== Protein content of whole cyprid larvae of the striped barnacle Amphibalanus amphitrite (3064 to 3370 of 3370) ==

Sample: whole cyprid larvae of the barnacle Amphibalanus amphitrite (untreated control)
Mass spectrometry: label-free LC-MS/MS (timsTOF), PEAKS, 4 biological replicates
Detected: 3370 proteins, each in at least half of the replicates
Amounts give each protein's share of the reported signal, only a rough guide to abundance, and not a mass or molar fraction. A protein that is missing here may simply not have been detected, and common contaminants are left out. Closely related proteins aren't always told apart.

id,protein,share (ppm),seen in
XP_043224314.1,mucin-19-like isoform X3,2.1,3/4
XP_043231437.1,methionine aminopeptidase 1D mitochondrial-like isoform X2,2.1,2/4
XP_043215634.1,eukaryotic translation initiation factor 2A-like isoform X1,2.1,3/4
XP_043207095.1,annexin A7-like isoform X1,2.1,2/4
XP_043191631.1,nucleoporin 88-like,2.1,2/4
XP_043228921.1,titin-like,2.1,3/4
XP_043225488.1,nucleolar protein 10-like,2.1,2/4
XP_043201345.1,lipid droplet-regulating VLDL assembly factor AUP1-like,2.1,2/4
XP_043202075.1,methionine adenosyltransferase 2 subunit beta-like,2.1,3/4
XP_043232382.1,forkhead box protein P1-like,2.1,2/4
XP_043201561.1,succinate dehydrogenase assembly factor 2 mitochondrial-like,2.1,2/4
XP_043201560.1,succinate dehydrogenase assembly factor 2 mitochondrial-like,2.1,2/4
XP_043226356.1,isocitrate dehydrogenase,2.1,2/4
XP_043193961.1,mesoderm induction early response protein 1-like isoform X2,2.1,2/4
XP_043225547.1,DNA-directed RNA polymerases I II and III subunit RPABC1-like,2,2/4
XP_043199211.1,annexin-B12-like isoform X4,2,2/4
XP_043198301.1,eukaryotic translation initiation factor 2D-like,2,2/4
XP_043210728.1,transcription factor 25-like,2,2/4
XP_043191262.1,phospholipase D1-like isoform X1,2,2/4
XP_043219515.1,coiled-coil domain-containing protein 22-like,2,3/4
XP_043235044.1,fibrous sheath CABYR-binding protein-like isoform X2,2,2/4
XP_043190735.1,lysophosphatidylserine lipase ABHD12-like,2,3/4
XP_043218946.1,ankyrin repeat domain-containing protein 13D-like,2,2/4
XP_043219498.1,cell surface glycoprotein 1-like,2,2/4
XP_043237316.1,peripheral plasma membrane protein CASK-like isoform X2,2,2/4
XP_043210178.1,putative phospholipase B-like 2,2,2/4
XP_043190856.1,poly(rC)-binding protein 3-like isoform X2,2,3/4
XP_043212196.1,acidic fibroblast growth factor intracellular-binding protein-like isoform X1,2,2/4
XP_043243329.1,2'-deoxynucleoside 5'-phosphate N-hydrolase 1-like,2,3/4
XP_043245710.1,striatin-3-like,1.9,2/4
XP_043221714.1,TRPL translocation defect protein 14-like isoform X2,1.9,2/4
XP_043188167.1,all-trans-retinol 13 14-reductase-like,1.9,2/4
XP_043217500.1,SURP and G-patch domain-containing protein 1-like isoform X2,1.9,3/4
XP_043207920.1,beta-glucuronidase-like,1.9,2/4
XP_043207160.1,DNA-directed RNA polymerase III subunit RPC6-like isoform X1,1.9,2/4
XP_043207161.1,DNA-directed RNA polymerase III subunit RPC6-like isoform X2,1.9,2/4
XP_043205445.1,DNA-directed RNA polymerase III subunit RPC6-like,1.9,2/4
XP_043243702.1,vacuolar protein sorting-associated protein 11 homolog,1.9,2/4
XP_043192340.1,uncharacterized protein LOC122365295,1.9,2/4
XP_043233608.1,tyrosine-protein phosphatase non-receptor type 2-like isoform X4,1.9,3/4
XP_043244338.1,ATPase ASNA1 homolog,1.9,2/4
XP_043223486.1,ribosome biogenesis protein NOP53-like,1.9,3/4
XP_043235593.1,SAP domain-containing ribonucleoprotein-like,1.8,3/4
XP_043218800.1,E3 ubiquitin-protein ligase CHIP-like,1.8,3/4
XP_043218714.1,stomatin-like protein 2 mitochondrial isoform X1,1.8,2/4
XP_043220572.1,uncharacterized protein LOC122380987 isoform X1,1.8,3/4
XP_043194469.1,leukotriene A-4 hydrolase-like,1.8,3/4
XP_043222371.1,hexokinase type 2-like isoform X3,1.8,2/4
XP_043210827.1,serine/threonine-protein phosphatase PP1-beta catalytic subunit,1.8,3/4
XP_043193498.1,probable glutamate--tRNA ligase mitochondrial isoform X1,1.8,2/4
XP_043193496.1,probable glutamate--tRNA ligase mitochondrial isoform X1,1.8,2/4
XP_043193504.1,probable glutamate--tRNA ligase mitochondrial isoform X2,1.8,2/4
XP_043193499.1,probable glutamate--tRNA ligase mitochondrial isoform X1,1.8,2/4
XP_043193494.1,probable glutamate--tRNA ligase mitochondrial isoform X1,1.8,2/4
XP_043193495.1,probable glutamate--tRNA ligase mitochondrial isoform X1,1.8,2/4
XP_043193501.1,probable glutamate--tRNA ligase mitochondrial isoform X1,1.8,2/4
XP_043193497.1,probable glutamate--tRNA ligase mitochondrial isoform X2,1.8,2/4
XP_043236916.1,probable glutamate--tRNA ligase mitochondrial,1.8,2/4
XP_043193505.1,probable glutamate--tRNA ligase mitochondrial isoform X2,1.8,2/4
XP_043193493.1,probable glutamate--tRNA ligase mitochondrial isoform X1,1.8,2/4
XP_043193507.1,probable glutamate--tRNA ligase mitochondrial isoform X2,1.8,2/4
XP_043193503.1,probable glutamate--tRNA ligase mitochondrial isoform X2,1.8,2/4
XP_043193502.1,probable glutamate--tRNA ligase mitochondrial isoform X2,1.8,2/4
XP_043189178.1,glycosyltransferase 25 family member-like,1.8,2/4
XP_043202366.1,glycosyltransferase 25 family member-like,1.8,2/4
XP_043231821.1,sulfotransferase 1E1-like,1.8,2/4
XP_043229645.1,uridine-cytidine kinase-like 1,1.7,2/4
XP_043195715.1,peptidyl-glycine alpha-amidating monooxygenase B-like,1.7,2/4
XP_043228969.1,nucleoprotein TPR-like isoform X2,1.7,3/4
XP_043222859.1,serine/arginine repetitive matrix protein 2-like,1.7,2/4
XP_043217791.1,adenosylhomocysteinase-like 1 isoform X3,1.7,2/4
XP_043217793.1,adenosylhomocysteinase-like 1 isoform X5,1.7,2/4
XP_043217794.1,adenosylhomocysteinase-like 1 isoform X5,1.7,2/4
XP_043235740.1,charged multivesicular body protein 2b-like,1.7,2/4
XP_043218393.1,transcription initiation factor TFIID subunit 6-like,1.7,2/4
XP_043242633.1,tRNA (cytosine(34)-C(5))-methyltransferase-like,1.7,3/4
XP_043204117.1,papilin-like,1.7,2/4
XP_043221795.1,mothers against decapentaplegic homolog 4-like isoform X3,1.7,2/4
XP_043203555.1,ankyrin repeat domain-containing protein 17-like isoform X3,1.7,2/4
XP_043199208.1,annexin A7-like isoform X2,1.6,2/4
XP_043244120.1,DIS3-like exonuclease 2 isoform X2,1.6,2/4
XP_043232410.1,dystroglycan-like isoform X2,1.6,2/4
XP_043247146.1,dystroglycan-like,1.6,2/4
XP_043229683.1,catalase-like isoform X1,1.6,2/4
XP_043208841.1,zinc finger protein on ecdysone puffs-like isoform X4,1.6,3/4
XP_043208839.1,zinc finger protein on ecdysone puffs-like isoform X2,1.6,3/4
XP_043208840.1,zinc finger protein on ecdysone puffs-like isoform X3,1.6,3/4
XP_043208836.1,zinc finger protein on ecdysone puffs-like isoform X1,1.6,3/4
XP_043208838.1,zinc finger protein on ecdysone puffs-like isoform X1,1.6,3/4
XP_043213198.1,BAG domain-containing protein Samui-like,1.6,2/4
XP_043229308.1,integrin alpha-PS1-like isoform X2,1.6,2/4
XP_043198860.1,vacuolar protein sorting-associated protein 45-like,1.5,2/4
XP_043232259.1,vacuolar protein sorting-associated protein 45-like,1.5,2/4
XP_043232262.1,vacuolar protein sorting-associated protein 45-like,1.5,2/4
XP_043232261.1,vacuolar protein sorting-associated protein 45-like,1.5,2/4
XP_043232260.1,vacuolar protein sorting-associated protein 45-like,1.5,2/4
XP_043198363.1,atypical kinase COQ8B mitochondrial-like isoform X1,1.5,2/4
XP_043241395.1,myosin heavy chain muscle-like isoform X18,1.5,2/4
XP_043241417.1,myosin heavy chain muscle-like isoform X38,1.5,2/4
XP_043241429.1,myosin heavy chain muscle-like isoform X49,1.5,2/4
XP_043223816.1,proteoglycan 4-like,1.5,2/4
XP_043198178.1,uncharacterized protein LOC122368366,1.5,2/4
XP_043204526.1,trypsin-like,1.5,2/4
XP_043230953.1,streptococcal hemagglutinin-like,1.4,3/4
XP_043235689.1,peroxidase-like,1.4,2/4
XP_043225680.1,larval cuticle protein LCP-22-like isoform X2,1.4,2/4
XP_043236309.1,cuticle protein CP14.6-like,1.4,2/4
XP_043199050.1,tetratricopeptide repeat protein 4-like,1.4,2/4
XP_043225791.1,CUGBP Elav-like family member 5,1.4,2/4
XP_043225775.1,CUGBP Elav-like family member 5,1.4,2/4
XP_043188458.1,uncharacterized protein LOC122363351,1.4,2/4
XP_043188457.1,uncharacterized protein LOC122363351,1.4,2/4
XP_043188456.1,uncharacterized protein LOC122363351,1.4,2/4
XP_043196308.1,GPI transamidase component PIG-S-like,1.4,2/4
XP_043240333.1,neither inactivation nor afterpotential protein C-like,1.4,3/4
XP_043244271.1,double-stranded RNA-binding protein Staufen homolog 2-like isoform X2,1.4,3/4
XP_043219468.1,mRNA-capping enzyme-like isoform X3,1.4,2/4
XP_043247554.1,U4/U6 small nuclear ribonucleoprotein Prp31-like,1.3,2/4
XP_043207536.1,acid sphingomyelinase-like phosphodiesterase 3b isoform X2,1.3,2/4
XP_043207535.1,acid sphingomyelinase-like phosphodiesterase 3b isoform X1,1.3,2/4
XP_043217056.1,medium-chain acyl-CoA ligase ACSF2 mitochondrial-like,1.3,2/4
XP_043203540.1,probable thiopurine S-methyltransferase,1.3,3/4
XP_043241187.1,uncharacterized protein LOC122391398 isoform X1,1.3,2/4
XP_043200195.1,uncharacterized protein LOC122369478 isoform X2,1.3,2/4
XP_043229641.1,regulation of nuclear pre-mRNA domain-containing protein 1B-like,1.3,2/4
XP_043193039.1,protein ABHD11-like isoform X3,1.3,2/4
XP_043192874.1,protein ABHD11-like isoform X1,1.3,2/4
XP_043192958.1,protein ABHD11-like isoform X2,1.3,2/4
XP_043209493.1,annexin A3-like,1.3,2/4
XP_043217620.1,N-acetylgalactosamine-6-sulfatase-like,1.3,2/4
XP_043192458.1,glutamyl aminopeptidase-like isoform X1,1.3,2/4
XP_043220573.1,uncharacterized protein LOC122380987 isoform X2,1.2,2/4
XP_043206361.1,U1 small nuclear ribonucleoprotein C-like isoform X1,1.2,2/4
XP_043190805.1,39S ribosomal protein L43 mitochondrial-like,1.2,2/4
XP_043192332.1,uncharacterized protein LOC122365287,1.2,3/4
XP_043208297.1,DNA methyltransferase 1-associated protein 1-like isoform X2,1.2,2/4
XP_043227772.1,ankyrin repeat domain-containing protein 11-like,1.2,2/4
XP_043208294.1,DNA methyltransferase 1-associated protein 1-like isoform X1,1.2,2/4
XP_043208295.1,DNA methyltransferase 1-associated protein 1-like isoform X1,1.2,2/4
XP_043212798.1,DNA methyltransferase 1-associated protein 1-like,1.2,2/4
XP_043235269.1,uncharacterized protein LOC122388334,1.2,2/4
XP_043235278.1,uncharacterized protein LOC122388334,1.2,2/4
XP_043225833.1,uncharacterized protein LOC122383451,1.2,2/4
XP_043225830.1,uncharacterized protein LOC122383451,1.2,2/4
XP_043225832.1,uncharacterized protein LOC122383451,1.2,2/4
XP_043225835.1,uncharacterized protein LOC122383451,1.2,2/4
XP_043225834.1,uncharacterized protein LOC122383451,1.2,2/4
XP_043225829.1,uncharacterized protein LOC122383451,1.2,2/4
XP_043192029.1,nucleoporin SEH1-like,1.2,2/4
XP_043242545.1,eukaryotic translation initiation factor 4E type 3-like,1.1,2/4
XP_043212970.1,ER membrane protein complex subunit 4-like,1.1,2/4
XP_043199251.1,translation initiation factor eIF-2B subunit gamma-like,1.1,2/4
XP_043199252.1,translation initiation factor eIF-2B subunit gamma-like,1.1,2/4
XP_043232925.1,ubiquitin carboxyl-terminal hydrolase 2-like isoform X2,1.1,2/4
XP_043237701.1,caspase-8-like isoform X2,1.1,2/4
XP_043215472.1,cytochrome c oxidase subunit 4 isoform 1 mitochondrial-like isoform X1,1.1,2/4
XP_043215475.1,cytochrome c oxidase subunit 4 isoform 1 mitochondrial-like isoform X2,1.1,2/4
XP_043203337.1,cytochrome c oxidase subunit 4 isoform 1 mitochondrial-like,1.1,2/4
XP_043215474.1,cytochrome c oxidase subunit 4 isoform 1 mitochondrial-like isoform X2,1.1,2/4
XP_043215473.1,cytochrome c oxidase subunit 4 isoform 1 mitochondrial-like isoform X2,1.1,2/4
XP_043203339.1,cytochrome c oxidase subunit 4 isoform 1 mitochondrial-like,1.1,2/4
XP_043203338.1,cytochrome c oxidase subunit 4 isoform 1 mitochondrial-like,1.1,2/4
XP_043203336.1,cytochrome c oxidase subunit 4 isoform 1 mitochondrial-like,1.1,2/4
XP_043236820.1,DE-cadherin-like isoform X2,1.1,2/4
XP_043231661.1,neural-cadherin-like,1.1,2/4
XP_043236819.1,neural-cadherin-like isoform X1,1.1,2/4
XP_043207947.1,uncharacterized protein LOC122373700 isoform X2,1.1,3/4
XP_043207735.1,sulfotransferase family cytosolic 1B member 1-like,1.1,2/4
XP_043223817.1,28S ribosomal protein S26 mitochondrial-like,1.1,2/4
XP_043207247.1,protein couch potato-like isoform X2,1.1,2/4
XP_043210435.1,protein couch potato-like isoform X2,1.1,2/4
XP_043207246.1,protein couch potato-like isoform X1,1.1,2/4
XP_043241905.1,sorting nexin-7-like isoform X2,1,2/4
XP_043194337.1,protein kinase C-binding protein 1-like isoform X2,1,2/4
XP_043230351.1,uncharacterized protein LOC122385835 isoform X2,1,2/4
XP_043200926.1,echinoderm microtubule-associated protein-like 2 isoform X1,1,2/4
XP_043202758.1,uncharacterized transmembrane protein DDB_G0289901-like,0.99,2/4
XP_043218884.1,cytoplasmic dynein 1 intermediate chain-like isoform X5,0.99,2/4
XP_043218882.1,cytoplasmic dynein 1 intermediate chain-like isoform X3,0.99,2/4
XP_043218881.1,cytoplasmic dynein 1 intermediate chain-like isoform X2,0.99,2/4
XP_043218883.1,cytoplasmic dynein 1 intermediate chain-like isoform X4,0.99,2/4
XP_043218880.1,cytoplasmic dynein 1 intermediate chain-like isoform X1,0.99,2/4
XP_043214453.1,polyadenylate-binding protein 4-like,0.97,2/4
XP_043200348.1,protein ELYS-like partial,0.96,3/4
XP_043247747.1,uncharacterized protein DDB_G0271670-like,0.95,2/4
XP_043213260.1,quinone oxidoreductase-like protein 2,0.95,2/4
XP_043210761.1,putative transcription factor p65 homolog,0.93,2/4
XP_043189654.1,putative transcription factor p65 homolog,0.93,2/4
XP_043223475.1,CLIP domain-containing serine protease B9-like isoform X1,0.93,2/4
XP_043221433.1,CLIP domain-containing serine protease B9-like,0.93,2/4
XP_043223476.1,venom serine protease Bi-VSP-like isoform X2,0.93,2/4
XP_043222853.1,C-type mannose receptor 2-like,0.93,2/4
XP_043221540.1,ras GTPase-activating protein 1-like isoform X1,0.92,2/4
XP_043208111.1,trypsin-1-like,0.92,2/4
XP_043214034.1,T-cell immunomodulatory protein-like,0.91,2/4
XP_043208979.1,transient receptor potential cation channel protein painless-like,0.9,2/4
XP_043214049.1,guanine nucleotide-binding protein G(s) subunit alpha-like isoform X1,0.9,2/4
XP_043230152.1,trans-3-hydroxy-L-proline dehydratase-like,0.87,2/4
XP_043244316.1,ras-related protein Rab-3 isoform X2,0.87,3/4
XP_043227021.1,ras-related protein Rab-3 isoform X2,0.87,3/4
XP_043226167.1,SUMO-activating enzyme subunit 1-like,0.87,2/4
XP_043188886.1,glucose 1-dehydrogenase-like,0.87,2/4
XP_043230320.1,troponin T skeletal muscle-like isoform X15,0.86,2/4
XP_043219273.1,lysine-specific histone demethylase 1A-like,0.86,2/4
XP_043219213.1,lysine-specific histone demethylase 1A-like,0.86,2/4
XP_043197464.1,juvenile hormone esterase-like,0.85,2/4
XP_043234216.1,polymerase delta-interacting protein 2-like,0.84,2/4
XP_043234215.1,polymerase delta-interacting protein 2-like,0.84,2/4
XP_043234212.1,polymerase delta-interacting protein 2-like,0.84,2/4
XP_043234217.1,polymerase delta-interacting protein 2-like,0.84,2/4
XP_043210226.1,striatin-3-like,0.84,2/4
XP_043234213.1,polymerase delta-interacting protein 2-like,0.84,2/4
XP_043234214.1,polymerase delta-interacting protein 2-like,0.84,2/4
XP_043240126.1,acetyl-CoA carboxylase-like isoform X6,0.83,2/4
XP_043189734.1,protein couch potato-like isoform X2,0.83,2/4
XP_043201528.1,protein couch potato-like isoform X2,0.83,2/4
XP_043189733.1,protein couch potato-like isoform X1,0.83,2/4
XP_043201527.1,protein couch potato-like isoform X1,0.83,2/4
XP_043216360.1,putative serine protease K12H4.7 isoform X2,0.81,2/4
XP_043220137.1,uncharacterized protein LOC122380763 isoform X1,0.8,2/4
XP_043208965.1,advillin-like,0.8,2/4
XP_043215037.1,serine/threonine-protein kinase PAK mbt-like,0.8,2/4
XP_043213369.1,dnaJ homolog subfamily C member 11-like,0.79,2/4
XP_043203204.1,smoothelin-like protein 1,0.79,2/4
XP_043214652.1,ATP synthase subunit beta mitochondrial-like,0.78,2/4
XP_043193418.1,calcium uptake protein 3 mitochondrial-like isoform X6,0.77,3/4
XP_043211606.1,E3 ubiquitin-protein ligase RING1-like,0.75,2/4
XP_043211604.1,E3 ubiquitin-protein ligase RING1-like,0.75,2/4
XP_043247568.1,E3 ubiquitin-protein ligase RING1-like,0.75,2/4
XP_043247566.1,E3 ubiquitin-protein ligase RING1-like,0.75,2/4
XP_043247567.1,E3 ubiquitin-protein ligase RING1-like,0.75,2/4
XP_043247569.1,E3 ubiquitin-protein ligase RING1-like,0.75,2/4
XP_043211607.1,E3 ubiquitin-protein ligase RING1-like,0.75,2/4
XP_043205134.1,uncharacterized protein LOC122372251,0.75,2/4
XP_043211605.1,E3 ubiquitin-protein ligase RING1-like,0.75,2/4
XP_043219979.1,39S ribosomal protein L4 mitochondrial-like isoform X2,0.74,2/4
XP_043219977.1,39S ribosomal protein L4 mitochondrial-like isoform X2,0.74,2/4
XP_043219975.1,39S ribosomal protein L4 mitochondrial-like isoform X2,0.74,2/4
XP_043219980.1,39S ribosomal protein L4 mitochondrial-like isoform X2,0.74,2/4
XP_043219974.1,39S ribosomal protein L4 mitochondrial-like isoform X1,0.74,2/4
XP_043219978.1,39S ribosomal protein L4 mitochondrial-like isoform X2,0.74,2/4
XP_043217841.1,spliceosome-associated protein CWC27 homolog,0.74,2/4
XP_043231961.1,endoplasmic reticulum lectin 1-like,0.74,2/4
XP_043197445.1,uncharacterized protein LOC122367953,0.74,2/4
XP_043197446.1,uncharacterized protein LOC122367953,0.74,2/4
XP_043225555.1,transcription factor BTF3 homolog 4-like,0.73,2/4
XP_043211498.1,uncharacterized protein LOC122375948,0.73,2/4
XP_043211494.1,uncharacterized protein LOC122375948,0.73,2/4
XP_043211492.1,uncharacterized protein LOC122375948,0.73,2/4
XP_043211495.1,uncharacterized protein LOC122375948,0.73,2/4
XP_043211493.1,uncharacterized protein LOC122375948,0.73,2/4
XP_043211496.1,uncharacterized protein LOC122375948,0.73,2/4
XP_043211491.1,uncharacterized protein LOC122375948,0.73,2/4
XP_043235225.1,furin-like protease 1,0.71,2/4
XP_043239225.1,presequence protease mitochondrial-like isoform X1,0.68,2/4
XP_043215636.1,eukaryotic translation initiation factor 2A-like isoform X2,0.66,2/4
XP_043211760.1,putative methyltransferase DDB_G0268948,0.66,3/4
XP_043240590.1,uncharacterized protein LOC122391084 isoform X1,0.65,2/4
XP_043240608.1,uncharacterized protein LOC122391084 isoform X18,0.65,2/4
XP_043240597.1,uncharacterized protein LOC122391084 isoform X8,0.65,2/4
XP_043221607.1,uncharacterized protein LOC122381465 isoform X17,0.65,2/4
XP_043240607.1,uncharacterized protein LOC122391084 isoform X17,0.65,2/4
XP_043240591.1,uncharacterized protein LOC122391084 isoform X2,0.65,2/4
XP_043240599.1,uncharacterized protein LOC122391084 isoform X10,0.65,2/4
XP_043240592.1,uncharacterized protein LOC122391084 isoform X3,0.65,2/4
XP_043240594.1,uncharacterized protein LOC122391084 isoform X5,0.65,2/4
XP_043240605.1,uncharacterized protein LOC122391084 isoform X15,0.65,2/4
XP_043240606.1,uncharacterized protein LOC122391084 isoform X16,0.65,2/4
XP_043240593.1,uncharacterized protein LOC122391084 isoform X4,0.65,2/4
XP_043240596.1,uncharacterized protein LOC122391084 isoform X7,0.65,2/4
XP_043240598.1,uncharacterized protein LOC122391084 isoform X9,0.65,2/4
XP_043240604.1,uncharacterized protein LOC122391084 isoform X14,0.65,2/4
XP_043196839.1,uncharacterized protein LOC122367622 isoform X8,0.61,2/4
XP_043196853.1,uncharacterized protein LOC122367622 isoform X21,0.61,2/4
XP_043188349.1,2'-deoxynucleoside 5'-phosphate N-hydrolase 1-like isoform X2,0.6,2/4
XP_043221952.1,protein argonaute-2-like isoform X4,0.57,2/4
XP_043194229.1,E3 SUMO-protein ligase RanBP2-like isoform X2,0.54,2/4
XP_043222831.1,diphthine methyl ester synthase-like,0.51,2/4
XP_043196450.1,muscle-specific protein 20-like isoform X2,0.5,2/4
XP_043196449.1,muscle-specific protein 20-like isoform X1,0.5,2/4
XP_043199055.1,2-aminomuconic semialdehyde dehydrogenase-like,0.49,2/4
XP_043207177.1,2-aminomuconic semialdehyde dehydrogenase-like,0.49,2/4
XP_043246906.1,snake venom 5'-nucleotidase-like,0.46,2/4
XP_043220957.1,glucose-6-phosphate 1-dehydrogenase-like,0.45,2/4
XP_043199957.1,ubiquitin carboxyl-terminal hydrolase 25-like,0.45,2/4
XP_043189090.1,calcium uptake protein 3 mitochondrial-like isoform X8,0.44,2/4
XP_043230008.1,leucine-rich repeat-containing protein 59-like,0.44,2/4
XP_043195731.1,threonine--tRNA ligase 1 cytoplasmic-like isoform X5,0.4,2/4
XP_043229633.1,26S proteasome non-ATPase regulatory subunit 1-like isoform X2,0.39,2/4
XP_043190475.1,methylglutaconyl-CoA hydratase mitochondrial-like,0.37,2/4
XP_043190476.1,methylglutaconyl-CoA hydratase mitochondrial-like,0.37,2/4
XP_043190477.1,methylglutaconyl-CoA hydratase mitochondrial-like,0.37,2/4
XP_043190474.1,methylglutaconyl-CoA hydratase mitochondrial-like,0.37,2/4
XP_043213964.1,protein scribble homolog isoform X4,0.36,2/4
XP_043191261.1,translation initiation factor eIF-2B subunit delta-like isoform X2,0.32,2/4
XP_043220607.1,L-xylulose reductase-like,0.29,2/4
XP_043229752.1,lipase 3-like isoform X3,0.25,2/4
XP_043220753.1,translocation protein SEC63 homolog,0.24,2/4
XP_043204144.1,translocation protein SEC63 homolog,0.24,2/4
XP_043226541.1,N6-adenosine-methyltransferase subunit METTL3-like,0.23,2/4
XP_043205652.1,uncharacterized protein LOC122372499,0.22,2/4
XP_043205653.1,uncharacterized protein LOC122372499,0.22,2/4
XP_043238285.1,sulfotransferase family cytosolic 1B member 1-like,0.2,2/4
XP_043225690.1,phosphomevalonate kinase-like,0.19,2/4
XP_043225694.1,phosphomevalonate kinase-like,0.19,2/4
XP_043225693.1,phosphomevalonate kinase-like,0.19,2/4
XP_043211230.1,uncharacterized protein LOC122375790,0.16,2/4